Title: Daphnia magna Calreticulin (APZ42_020149)

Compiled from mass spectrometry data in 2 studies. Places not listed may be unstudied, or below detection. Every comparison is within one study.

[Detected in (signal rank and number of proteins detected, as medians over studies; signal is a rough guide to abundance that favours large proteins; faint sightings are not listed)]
gut	rank 40 of 5000 (1 study)
whole body	rank 65 of 4400 (1 study)
whole organism	rank 48 of 2300 (1 study)